== Escherichia coli Maltose regulon regulatory protein MalI (malI) ==

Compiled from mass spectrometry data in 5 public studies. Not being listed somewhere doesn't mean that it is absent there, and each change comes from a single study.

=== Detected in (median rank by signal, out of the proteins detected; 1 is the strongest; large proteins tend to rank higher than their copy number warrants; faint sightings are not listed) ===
- biofilm; #1700 of 2500 (1 study)
- cultured cells (Escherichia coli with Escherichia virus T7); #1800 of 2700 (1 study)

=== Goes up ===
- ssrA deletion vs wild type, mid-log in LB, in Escherichia coli BW25113 cultures: 1.7× (n=3)
- ssrA deletion vs wild type, both with pMW118 vector, in Escherichia coli BW25113 cultures carrying the pMW118 vector: 2.1× (n=3)
- 5x rnpA49 amplification vs rnpA49 parent, both at 40 C, in Escherichia coli K-12 MG1655 cultures: 1.6× (n=2)

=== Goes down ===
- nitroxoline-resistant mutant M7 vs wild type, in Escherichia coli ATCC 25922 grown to early stationary phase in Mueller-Hinton broth: 2.2× (n=4)
- nitroxoline-resistant mutant M10 vs wild type, in Escherichia coli ATCC 25922 grown to early stationary phase in Mueller-Hinton broth: 9.1× (n=4)